## PDX1 Pyruvate dehydrogenase complex protein X component, mitochondrial, Saccharomyces cerevisiae

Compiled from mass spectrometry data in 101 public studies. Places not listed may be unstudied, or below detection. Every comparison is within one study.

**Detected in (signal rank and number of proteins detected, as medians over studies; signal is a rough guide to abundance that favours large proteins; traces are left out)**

* meiotic cells: no. 490 of 2600 (1 study)
* colonies: no. 550 of 2500 (1 study)
* cultured cells: no. 790 of 3100 (78 studies, middle half 650 to 980)

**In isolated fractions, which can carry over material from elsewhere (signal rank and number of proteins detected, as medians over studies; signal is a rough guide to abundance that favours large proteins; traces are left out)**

* cultured cells, crude membranes: no. 210 of 3500 (1 study)
* cultured cells, mitochondria: no. 180 of 2100 (6 studies, 97 to 430)
* cultured cells, 3,000 g pellet: no. 310 of 3900 (1 study)
* cultured cells, 1,000 g pellet: no. 360 of 3900 (1 study)
* cultured cells, monosome fraction F1: no. 220 of 1000 (1 study)
* cultured cells, ribosomes: no. 330 of 1900 (1 study)
* cultured cells, vacuoles: no. 370 of 2000 (2 studies, 180 to 560)
* cultured cells, 6,000 g pellet: no. 740 of 4000 (1 study)
* cultured cells, insoluble fraction: no. 700 of 3300 (1 study)
* cultured cells, nucleus: no. 760 of 3400 (2 studies, 750 to 780)
* cultured cells, soluble fraction: no. 620 of 2100 (1 study)
* cultured cells, chromatin: no. 1100 of 4600 (1 study)

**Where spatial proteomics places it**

* mitochondrion: yeast cells

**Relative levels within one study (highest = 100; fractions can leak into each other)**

* fractions of cultured cells: crude membranes 100, whole 37, ER membranes, Rtn1 immunoisolation 28, carbonate-washed membranes 22

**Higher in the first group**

* ethanol vs glucose as carbon source, wild type [Saccharomyces cerevisiae cells]: 1.6× (n=4)

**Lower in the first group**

* nitrogen limitation (C/N 30) vs carbon limitation [Saccharomyces cerevisiae chemostat cultures at dilution rate 0.2 per hour]: 1.6× (n=2)
* nitrogen limitation (C/N 50) vs carbon limitation [Saccharomyces cerevisiae chemostat cultures at dilution rate 0.2 per hour]: 1.7× (n=2)
* 12 °C vs 30 °C [Saccharomyces cerevisiae bioethanol strain Ethanol Red grown in anaerobic glucose-limited chemostats]: 7.8× (n=3)
* ups1Δ vs wild type [Saccharomyces cerevisiae cells grown in synthetic complete glucose medium]: 1.9× (n=4)
* 10 mM 3-AT (15 min) vs untreated, monosome fraction [sucrose gradient fractions of formaldehyde-crosslinked cytoplasmic extracts from Saccharomyces cerevisiae BY4741 cells]: 2.3× (n=4)

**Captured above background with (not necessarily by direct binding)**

* HA-PUB1 mutant N pull-down vs background control pull-down [anti-HA pull-downs from Saccharomyces cerevisiae cell lysates]: 4.2× (n=5)
* Dhh1-TAP pull-down vs total extract [TAP-tag purifications from Saccharomyces cerevisiae cells vs total protein extract of Saccharomyces cerevisiae cells]: quantified only in Dhh1 pull-down (n=3)
* Lsm7-TAP pull-down vs total extract [TAP-tag purifications from Saccharomyces cerevisiae cells vs total protein extract of Saccharomyces cerevisiae cells]: quantified only in Lsm7 pull-down (n=3)
* Pex3-TurboID pull-down vs control without TurboID, both with 100 µM biotin for 3 h [streptavidin pull-downs from Saccharomyces cerevisiae cells overexpressing Pex3 under the TEF1 promoter, grown in YPAD with biotin]: quantified only in Pex3-TurboID (n=3)
* DestniID-Odc1 proximity labeling vs empty-vector control [streptavidin pull-downs of desthiobiotin-labeled proteins from Saccharomyces cerevisiae cells]: 31× (n=3)
* intermembrane space APEX vs no APEX, wild type [streptavidin pull-downs of biotinylated proteins from isolated mitochondria of Saccharomyces cerevisiae]: 6.4× (n=4)

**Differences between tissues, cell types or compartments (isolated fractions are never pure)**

* Elo3-isolated ER membranes vs whole cell lysate [Saccharomyces cerevisiae cells expressing Elo3 bait grown in SCD complete medium]: 2.6× lower (n=3)
* Rtn1-isolated ER membranes vs whole cell lysate [Saccharomyces cerevisiae cells expressing Rtn1 bait grown in SCD complete medium]: 2.9× lower (n=3)

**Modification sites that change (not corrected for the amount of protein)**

* S41 phosphorylation (P16451): nitrogen starvation vs exponential growth, wild type [Saccharomyces cerevisiae wild-type cells grown in synthetic dextrose complete medium]: 2.6× lower (n=6)
* T154 phosphorylation (P16451): nitrogen starvation vs exponential growth, wild type [Saccharomyces cerevisiae wild-type cells grown in synthetic dextrose complete medium]: 5× lower (n=6)